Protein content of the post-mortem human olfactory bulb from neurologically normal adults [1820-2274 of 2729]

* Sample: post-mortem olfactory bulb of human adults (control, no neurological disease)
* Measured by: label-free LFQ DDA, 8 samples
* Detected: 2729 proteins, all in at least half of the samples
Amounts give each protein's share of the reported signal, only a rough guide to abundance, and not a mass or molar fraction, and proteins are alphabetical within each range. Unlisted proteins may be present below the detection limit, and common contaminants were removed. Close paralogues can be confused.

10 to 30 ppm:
Symbol	Protein name
AARSD1	Alanyl-tRNA editing protein Aarsd1
AASS	Alpha-aminoadipic semialdehyde synthase, mitochondrial
ACAN	Aggrecan core protein
ACIN1	Apoptotic chromatin condensation inducer in the nucleus
ACSF3	Malonate--CoA ligase ACSF3, mitochondrial
ACSL1	Long-chain-fatty-acid--CoA ligase 1
ACTL6B	Actin-like protein 6B
ADAM10	Disintegrin and metalloproteinase domain-containing protein 10
ADAR	Double-stranded RNA-specific adenosine deaminase
ADGRG1	Adhesion G-protein coupled receptor G1
ADGRL1	Adhesion G protein-coupled receptor L1
ADH1B/ADH1A	All-trans-retinol dehydrogenase [NAD(+)] ADH1B
ADRM1	Proteasomal ubiquitin receptor ADRM1
AIDA	Axin interactor, dorsalization-associated protein
ALDH1B1	Aldehyde dehydrogenase X, mitochondrial
ALDH3A2	Aldehyde dehydrogenase family 3 member A2
AMER2	APC membrane recruitment protein 2
ANK3	Ankyrin-3
ANKS1B	Ankyrin repeat and sterile alpha motif domain containing 1B
AP3M1	AP-3 complex subunit mu-1
APBB1	Amyloid beta precursor protein binding family B member 1
APLP1	Amyloid beta precursor like protein 1
APOH	Beta-2-glycoprotein 1
APP	Amyloid-beta precursor protein
ARF6	ADP-ribosylation factor 6
ARFGAP2	ADP-ribosylation factor GTPase-activating protein 2
ARHGEF12	Rho guanine nucleotide exchange factor 12
ARL15	ADP-ribosylation factor-like protein 15
ARL8B	ADP-ribosylation factor-like protein 8B
ARMC10	Armadillo repeat-containing protein 10
ARVCF	Splicing regulator ARVCF
ASL	Argininosuccinate lyase
ASTN1	Astrotactin-1
ATAT1	Alpha-tubulin N-acetyltransferase 1
ATCAY	Caytaxin
ATL3	Atlastin-3
ATP5ME	ATP synthase F(0) complex subunit e, mitochondrial
ATP5MK	ATP synthase F(0) complex subunit k, mitochondrial
ATPAF1	ATP synthase mitochondrial F1 complex assembly factor 1
B3GLCT	Beta-1,3-glucosyltransferase
BAG5	BAG family molecular chaperone regulator 5
BCAS1	Breast carcinoma-amplified sequence 1
BCR	Breakpoint cluster region protein
BCS1L	Mitochondrial chaperone BCS1
BPGM	Bisphosphoglycerate mutase
BRCC3	Lys-63-specific deubiquitinase BRCC36
BROX	BRO1 domain-containing protein BROX
BSCL2	Seipin
C11orf68	UPF0696 protein C11orf68
C1orf198	Uncharacterized protein C1orf198
C1QC	Complement C1q subcomponent subunit C
CACNA2D2	Voltage-dependent calcium channel subunit alpha-2/delta-2
CAD	Multifunctional protein CAD
CALB1	Calbindin
CAMK4	Calcium/calmodulin-dependent protein kinase type IV
CAMKK2	Calcium/calmodulin-dependent protein kinase kinase 2
CASTOR2	Cytosolic arginine sensor for mTORC1 subunit 2
CAVIN2	Caveolae-associated protein 2
CBX1	Chromobox protein homolog 1
CCDC22	Coiled-coil domain-containing protein 22
CCDC88A	Girdin
CCNY	Cyclin-Y
CD109	CD109 antigen
CD55	Complement decay-accelerating factor
CD82	CD82 antigen
CDS2	Phosphatidate cytidylyltransferase 2
CEP170	Centrosomal protein of 170 kDa
CHP1	Calcineurin B homologous protein 1
CLASP1	CLIP-associating protein 1
CLINT1	Clathrin interactor 1
CLIP1	CAP-Gly domain-containing linker protein 1
CMPK2	UMP-CMP kinase 2, mitochondrial
CNBP	CCHC-type zinc finger nucleic acid binding protein
COL12A1	Collagen alpha-1(XII) chain
COMMD3	COMM domain-containing protein 3
COPZ1	Coatomer subunit zeta-1
COQ9	Ubiquinone biosynthesis protein COQ9, mitochondrial
CPLX2	Complexin-2
CPT1A	Carnitine O-palmitoyltransferase 1, liver isoform
CRTAC1	Cartilage acidic protein 1
CRYZL1	Quinone oxidoreductase-like protein 1
CSNK2A2	Casein kinase II subunit alpha'
CTPS2	CTP synthase 2
CYB5R2	NADH-cytochrome b5 reductase 2
DAAM2	Disheveled-associated activator of morphogenesis 2
DARS2	Aspartate--tRNA ligase, mitochondrial
DAZAP1	DAZ-associated protein 1
DCPS	m7GpppX diphosphatase
DCUN1D1	DCN1-like protein 1
DDHD2	Triacylglycerol hydrolase DDHD2
DDOST	Dolichyl-diphosphooligosaccharide--protein glycosyltransferase 48 kDa subunit
DENR	Density-regulated protein
DFFA	DNA fragmentation factor subunit alpha
DGKB	Diacylglycerol kinase beta
DHRS11	Dehydrogenase/reductase SDR family member 11
DHRS4	Dehydrogenase/reductase SDR family member 4
DHRS7	Dehydrogenase/reductase SDR family member 7
DKK3	Dickkopf-related protein 3
DLGAP1	Disks large-associated protein 1
DMWD	Dystrophia myotonica WD repeat-containing protein
DNAJA3	DnaJ homolog subfamily A member 3, mitochondrial
DNAJA4	DnaJ homolog subfamily A member 4
DNAJB4	DnaJ homolog subfamily B member 4
DYNLT3	Dynein light chain Tctex-type 3
EIF1	Eukaryotic translation initiation factor 1
EIF2S2	Eukaryotic translation initiation factor 2 subunit 2
EIF3K	Eukaryotic translation initiation factor 3 subunit K
ELMO1	Engulfment and cell motility protein 1
EMC2	ER membrane protein complex subunit 2
EMD	Emerin
EML2	Echinoderm microtubule-associated protein-like 2
EPS15	Epidermal growth factor receptor substrate 15
ERBIN	Erbin
ERMN	Ermin
EVL	Ena/VASP-like protein
EWSR1	RNA-binding protein EWS
EXOC1	Exocyst complex component 1
EXOC2	Exocyst complex component 2
EXOC4	Exocyst complex component 4
EXOC5	Exocyst complex component 5
EXOC7	Exocyst complex component 7
EXOC8	Exocyst complex component 8
FAM114A2	Protein FAM114A2
FAM120A	Constitutive coactivator of PPAR-gamma-like protein 1
FAM136A	Protein FAM136A
FAM162A	Protein FAM162A
FECH	Ferrochelatase, mitochondrial
FGF1	Fibroblast growth factor 1
FHIT	Bis(5'-adenosyl)-triphosphatase
FIBP	Acidic fibroblast growth factor intracellular-binding protein
FKBP8	Peptidyl-prolyl cis-trans isomerase FKBP8
FLNB	Filamin-B
FMN2	Formin-2
FMOD	Fibromodulin
G3BP1	Ras GTPase-activating protein-binding protein 1
GAD1	Glutamate decarboxylase 1
GAK	Cyclin-G-associated kinase
GALE	UDP-glucose 4-epimerase
GALT	Galactose-1-phosphate uridylyltransferase
GAN	Gigaxonin
GAPVD1	GTPase-activating protein and VPS9 domain-containing protein 1
GATD1	Glutamine amidotransferase-like class 1 domain-containing protein 1
GBE1	1,4-alpha-glucan-branching enzyme
GCLM	Glutamate--cysteine ligase regulatory subunit
GDAP1L1	Ganglioside-induced differentiation-associated protein 1-like 1
GGA1	ADP-ribosylation factor-binding protein GGA1
GGT5	Glutathione hydrolase 5 proenzyme
GGT7	Glutathione hydrolase 7
GK/GK3	Glycerol kinase
GMPPA	Mannose-1-phosphate guanylyltransferase regulatory subunit alpha
GMPPB	Mannose-1-phosphate guanylyltransferase catalytic subunit beta
GNG4	Guanine nucleotide-binding protein G(I)/G(S)/G(O) subunit gamma-4
GNPDA2	Glucosamine-6-phosphate deaminase 2
GORASP2	Golgi reassembly-stacking protein 2
GPC1	Glypican-1
GPSM1	G-protein-signaling modulator 1
GRPEL1	GrpE protein homolog 1, mitochondrial
GRSF1	G-rich sequence factor 1
GSDME	Gasdermin-E
HAPLN4	Hyaluronan and proteoglycan link protein 4
HCLS1	Hematopoietic lineage cell-specific protein
HDAC2/HDAC1	Histone deacetylase 2
HLA-DRA	HLA class II histocompatibility antigen, DR alpha chain
HMGCL	Hydroxymethylglutaryl-CoA lyase, mitochondrial
HMGCS1	Hydroxymethylglutaryl-CoA synthase, cytoplasmic
HNRNPLL	Heterogeneous nuclear ribonucleoprotein L-like
HOOK3	Protein Hook homolog 3
HP1BP3	Heterochromatin protein 1-binding protein 3
HPCA	Neuron-specific calcium-binding protein hippocalcin
HS1BP3	HCLS1-binding protein 3
HYI	Putative hydroxypyruvate isomerase
IBA57	Iron-sulfur cluster assembly factor IBA57, mitochondrial
IDI1	Isopentenyl-diphosphate Delta-isomerase 1
IFT25	Intraflagellar transport protein 25 homolog
IGBP1	Immunoglobulin-binding protein 1
IGSF1	Immunoglobulin superfamily member 1
ILVBL	2-hydroxyacyl-CoA lyase 2
IMPACT	Protein IMPACT
INF2	Inverted formin-2
IQSEC1	IQ motif and SEC7 domain-containing protein 1
ITGB8	Integrin beta-8
ITPK1	Inositol-tetrakisphosphate 1-kinase
ITPKB	Inositol-trisphosphate 3-kinase B
JAM2	Junctional adhesion molecule B
JUP	Junction plakoglobin
KIF3A	Kinesin-like protein KIF3A
KIF5A	Kinesin heavy chain isoform 5A
KLC2	Kinesin light chain 2
L3HYPDH	Trans-3-hydroxy-L-proline dehydratase
LACTB	Serine beta-lactamase-like protein LACTB, mitochondrial
LAMA2	Laminin subunit alpha-2
LAMTOR1	Ragulator complex protein LAMTOR1
LAMTOR3	Ragulator complex protein LAMTOR3
LARP1	La-related protein 1
LDHD	Probable D-lactate dehydrogenase, mitochondrial
LGI1	Leucine-rich glioma-inactivated protein 1
LRRC4B	Leucine-rich repeat-containing protein 4B
LYPLA1	Acyl-protein thioesterase 1
LZIC	Protein LZIC
MACROD1	ADP-ribose glycohydrolase MACROD1
MACROH2A1	Core histone macro-H2A.1
MAP6D1	MAP6 domain-containing protein 1
MCAM	Cell surface glycoprotein MUC18
MCTS1	Malignant T-cell-amplified sequence 1
MCU	Calcium uniporter protein, mitochondrial
MESD	LRP chaperone MESD
METAP2	Methionine aminopeptidase 2
METTL26	Methyltransferase-like 26
MICOS13	MICOS complex subunit MIC13
MMAB	Corrinoid adenosyltransferase MMAB
MOB1B/MOB1A	MOB kinase activator 1B
MOXD1	DBH-like monooxygenase protein 1
MRI1	Methylthioribose-1-phosphate isomerase
MTARC2	Mitochondrial amidoxime reducing component 2
MTCL3	Microtubule cross-linking factor 3
MTFR1L	Mitochondrial fission regulator 1-like
MTMR1	Phosphatidylinositol-3-phosphate phosphatase MTMR1
MTURN	Maturin
MTX1	Metaxin-1
MVD	Diphosphomevalonate decarboxylase
MYADM	Myeloid-associated differentiation marker
MYDGF	Myeloid-derived growth factor
NAA10	N-alpha-acetyltransferase 10
NBEA	Neurobeachin
NCALD	Neurocalcin-delta
NCEH1	Neutral cholesterol ester hydrolase 1
NCKIPSD	NCK-interacting protein with SH3 domain
NCS1	Neuronal calcium sensor 1
NDEL1/NDE1	Nuclear distribution protein nudE-like 1
NDUFA2	NADH dehydrogenase [ubiquinone] 1 alpha subcomplex subunit 2
NDUFB11	NADH dehydrogenase [ubiquinone] 1 beta subcomplex subunit 11, mitochondrial
NDUFB3	NADH dehydrogenase [ubiquinone] 1 beta subcomplex subunit 3
NEO1	Neogenin
NHLRC2	NHL repeat-containing protein 2
NIBAN2	Protein Niban 2
NLGN2	Neuroligin-2
NPEPL1	Probable aminopeptidase NPEPL1
NPTX1	Neuronal pentraxin-1
NPTXR	Neuronal pentraxin receptor
NRAS	GTPase NRas
NRBP1	Nuclear receptor-binding protein
NRXN1	Neurexin-1
NT5DC1	5'-nucleotidase domain-containing protein 1
NTPCR	Cancer-related nucleoside-triphosphatase
NUCB1	Nucleobindin-1
NUCKS1	Nuclear ubiquitous casein and cyclin-dependent kinase substrate 1
NUDCD2	NudC domain-containing protein 2
NUDCD3	NudC domain-containing protein 3
NUDT16L1	Tudor-interacting repair regulator protein
NUDT2	Bis(5'-nucleosyl)-tetraphosphatase [asymmetrical]
NXN	Nucleoredoxin
OPALIN	Opalin
OPLAH	5-oxoprolinase
ORM2	Alpha-1-acid glycoprotein 2
OSBPL2	Oxysterol-binding protein-related protein 2
OSCP1	Protein OSCP1
PAIP1	Polyadenylate-binding protein-interacting protein 1
PAK3	Serine/threonine-protein kinase PAK 3
PALLD	Palladin
PAXX	Protein PAXX
PBLD	Phenazine biosynthesis-like domain-containing protein
PCK2	Phosphoenolpyruvate carboxykinase [GTP], mitochondrial
PCLO	Protein piccolo
PCSK1N	ProSAAS
PDE12	2',5'-phosphodiesterase 12
PDPK1/PDPK2P	3-phosphoinositide-dependent protein kinase 1
PEX19	Peroxisomal biogenesis factor 19
PGAM5	Serine/threonine-protein phosphatase PGAM5, mitochondrial
PHKB	Phosphorylase b kinase regulatory subunit beta
PI4KA	Phosphatidylinositol 4-kinase alpha
PIK3R1	Phosphatidylinositol 3-kinase regulatory subunit alpha
PITPNC1	Cytoplasmic phosphatidylinositol transfer protein 1
PITRM1	Presequence protease, mitochondrial
PLEKHB1	Pleckstrin homology domain-containing family B member 1
PLEKHO2	Pleckstrin homology domain-containing family O member 2
PLPP3	Phospholipid phosphatase 3
PMPCA	Mitochondrial-processing peptidase subunit alpha
PNN	Pinin
PPIL3	Peptidyl-prolyl cis-trans isomerase-like 3
PPM1F	Protein phosphatase 1F
PPP1R12A	Protein phosphatase 1 regulatory subunit 12A
PPP1R21	Protein phosphatase 1 regulatory subunit 21
PPP2R5E	Serine/threonine-protein phosphatase 2A 56 kDa regulatory subunit epsilon isoform
PPP6R2	Serine/threonine-protein phosphatase 6 regulatory subunit 2
PRAF2	PRA1 family protein 2
PRKAG1	5'-AMP-activated protein kinase subunit gamma-1
PRKDC	DNA-dependent protein kinase catalytic subunit
PRKG1	cGMP-dependent protein kinase 1
PRPH	Peripherin
PSMB8	Proteasome subunit beta type-8
PSMB9	Proteasome subunit beta type-9
PSPH	Phosphoserine phosphatase
PTGR3	Prostaglandin reductase 3
PTPRA	Receptor-type tyrosine-protein phosphatase alpha
PTPRN	Receptor-type tyrosine-protein phosphatase-like N
PTPRS	Receptor-type tyrosine-protein phosphatase S
PTRHD1	Putative peptidyl-tRNA hydrolase PTRHD1
PYCR3	Pyrroline-5-carboxylate reductase 3
PYGL	Glycogen phosphorylase, liver form
RAB11FIP5	Rab11 family-interacting protein 5
RAB12	Ras-related protein Rab-12
RAB4A	Ras-related protein Rab-4A
RAB8A	Ras-related protein Rab-8A
RABGAP1	Rab GTPase-activating protein 1
RANGAP1	Ran GTPase-activating protein 1
RAP2A	Ras-related protein Rap-2a
RAPGEF2	Rap guanine nucleotide exchange factor 2
RBM4	RNA-binding protein 4
RBX1	E3 ubiquitin-protein ligase RBX1
RDH11	Retinol dehydrogenase 11
RDH13	Retinol dehydrogenase 13
RELA	Transcription factor p65
RENBP	N-acylglucosamine 2-epimerase
RFTN2	Raftlin-2
RGS6	Regulator of G-protein signaling 6
RHOT1	Mitochondrial Rho GTPase 1
RIC8A	Chaperone Ric-8A
RIMOC1	RAB7A-interacting MON1-CCZ1 complex subunit 1
RMDN1	Regulator of microtubule dynamics protein 1
ROGDI	Protein rogdi homolog
RPA2	Replication protein A 32 kDa subunit
RPA3	Replication protein A 14 kDa subunit
RPL4	Large ribosomal subunit protein uL4
RPL5	Large ribosomal subunit protein uL18
RPN1	Dolichyl-diphosphooligosaccharide--protein glycosyltransferase subunit 1
RPN2	Dolichyl-diphosphooligosaccharide--protein glycosyltransferase subunit 2
RPRD1B	Regulation of nuclear pre-mRNA domain-containing protein 1B
RPS10-NUDT3	Small ribosomal subunit protein eS10
RPS17	Small ribosomal subunit protein eS17
RPS19	Small ribosomal subunit protein eS19
RPS21	Small ribosomal subunit protein eS21
RRAGA/RRAGB	Ras-related GTP-binding protein A
RRM2B	Ribonucleoside-diphosphate reductase subunit M2 B
S100A10	Protein S100-A10
SACM1L	Phosphatidylinositol-3-phosphatase SAC1
SAR1A	Small COPII coat GTPase SAR1A
SARS2	Serine--tRNA ligase, mitochondrial
SART3	Spliceosome associated factor 3, U4/U6 recycling protein
SBF1	Myotubularin-related protein 5
SCAI	Protein SCAI
SCAMP1	Secretory carrier-associated membrane protein 1
SCAMP3	Secretory carrier-associated membrane protein 3
SCARB2	Lysosome membrane protein 2
SCRIB	Protein scribble homolog
SDSL	Serine dehydratase-like
SEC22B	Vesicle-trafficking protein SEC22b
SEC24B	Protein transport protein Sec24B
SEH1L	Nucleoporin SEH1
SERPINC1	Antithrombin-III
SERPINE2	Glia-derived nexin
SERPINH1	Serpin H1
SETD7	Histone-lysine N-methyltransferase SETD7
SF3A3	Splicing factor 3A subunit 3
SF3B1	Splicing factor 3B subunit 1
SF3B2	Splicing factor 3B subunit 2
SGTB	Small glutamine-rich tetratricopeptide repeat-containing protein beta
SHMT1	Serine hydroxymethyltransferase, cytosolic
SIRT3	NAD-dependent protein deacetylase sirtuin-3, mitochondrial
SIRT5	NAD-dependent protein deacylase sirtuin-5, mitochondrial
SKIC8	Superkiller complex protein 8
SLC12A5	Solute carrier family 12 member 5
SLC25A1	Tricarboxylate transport protein, mitochondrial
SLC25A18	Mitochondrial glutamate carrier 2
SLIRP	SRA stem-loop-interacting RNA-binding protein, mitochondrial
SLK	STE20-like serine/threonine-protein kinase
SMARCC2	SWI/SNF complex subunit SMARCC2
SMC1A	Structural maintenance of chromosomes protein 1A
SMYD5	Protein-lysine N-trimethyltransferase SMYD5
SNPH	Syntaphilin
SNTB2	Beta-2-syntrophin
SNX9	Sorting nexin-9
SOD3	Extracellular superoxide dismutase [Cu-Zn]
SORBS2	Sorbin and SH3 domain-containing protein 2
SPAG9	C-Jun-amino-terminal kinase-interacting protein 4
SPARCL1	SPARC-like protein 1
SPATA20	Spermatogenesis-associated protein 20
SPTBN4	Spectrin beta chain, non-erythrocytic 4
SRGAP2/SRGAP2B/SRGAP2C	SLIT-ROBO Rho GTPase-activating protein 2
SRP68	Signal recognition particle subunit SRP68
SRP72	Signal recognition particle subunit SRP72
SRPK2	SRSF protein kinase 2
SRRT	Serrate RNA effector molecule homolog
STK38L	Serine/threonine-protein kinase 38-like
STMN2	Stathmin-2
STRN	Striatin
STRN3	Striatin-3
SUB1	Activated RNA polymerase II transcriptional coactivator p15
SULT1A1/SULT1A2	Sulfotransferase 1A1
SYNPO	Synaptopodin
SYT7	Synaptotagmin-7
TAOK1	Serine/threonine-protein kinase TAO1
TARS3	Threonine--tRNA ligase 2, cytoplasmic
TBC1D15	TBC1 domain family member 15
TBC1D17	TBC1 domain family member 17
TBC1D9B	TBC1 domain family member 9B
TBCE	Tubulin-specific chaperone E
TCEAL3/TCEAL5	Transcription elongation factor A protein-like 3
TERF2IP	Telomeric repeat-binding factor 2-interacting protein 1
TGFBI	Transforming growth factor-beta-induced protein ig-h3
TH	Tyrosine 3-monooxygenase
THNSL1	Threonine synthase-like 1
TIAL1	Nucleolysin TIAR
TMED7	Transmembrane emp24 domain-containing protein 7
TMED9	Transmembrane emp24 domain-containing protein 9
TMEM126A	Transmembrane protein 126A
TMEM33	Transmembrane protein 33
TMLHE	Trimethyllysine dioxygenase, mitochondrial
TMPO	Lamina-associated polypeptide 2, isoforms beta/gamma
TNS1	Tensin-1
TOP2B	DNA topoisomerase 2-beta
TPD52L1	Tumor protein D53
TPM2	Tropomyosin beta chain
TRAPPC3	Trafficking protein particle complex subunit 3
TRAPPC4	Trafficking protein particle complex subunit 4
TRIM25	E3 ubiquitin/ISG15 ligase TRIM25
TRIO	Triple functional domain protein
TRNT1	CCA tRNA nucleotidyltransferase 1, mitochondrial
TXNRD2	Thioredoxin reductase 2, mitochondrial
UBA5	Ubiquitin-like modifier-activating enzyme 5
UBAP2L	Ubiquitin-associated protein 2-like
UBE2I	SUMO-conjugating enzyme UBC9
UBE2Z	Ubiquitin-conjugating enzyme E2 Z
UBE4A	Ubiquitin conjugation factor E4 A
UBLCP1	Ubiquitin-like domain-containing CTD phosphatase 1
UBR4	E3 ubiquitin-protein ligase UBR4
UBXN1	UBX domain-containing protein 1
UFD1	Ubiquitin recognition factor in ER-associated degradation protein 1
UMPS	Uridine 5'-monophosphate synthase
VCPIP1	Deubiquitinating protein VCPIP1
VGF	Neurosecretory protein VGF
VPS16	Vacuolar protein sorting-associated protein 16 homolog
VPS33A	Vacuolar protein sorting-associated protein 33A
VPS50	Syndetin
VPS51	Vacuolar protein sorting-associated protein 51 homolog
VPS52	Vacuolar protein sorting-associated protein 52 homolog
VPS53	Vacuolar protein sorting-associated protein 53 homolog
WASF1	Actin-binding protein WASF1
WASF2	Actin-binding protein WASF2
WASHC5	WASH complex subunit 5
WASL	Actin nucleation-promoting factor WASL
WDR13	WD repeat-containing protein 13
WDR82	WD repeat-containing protein 82
WIPI2	WD repeat domain phosphoinositide-interacting protein 2
WNK1	Serine/threonine-protein kinase WNK1
WNK2	Serine/threonine-protein kinase WNK2
YBX1	Y-box-binding protein 1
ZER1	Protein zer-1 homolog

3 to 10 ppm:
Symbol	Protein name
ABCE1	ATP-binding cassette sub-family E member 1
ASPH	Aspartyl/asparaginyl beta-hydroxylase
BCAM	Basal cell adhesion molecule
CETN2	Centrin-2
LRSAM1	E3 ubiquitin-protein ligase LRSAM1
SCAMP5	Secretory carrier-associated membrane protein 5
UBE2L6	Ubiquitin/ISG15-conjugating enzyme E2 L6
USP15	Ubiquitin carboxyl-terminal hydrolase 15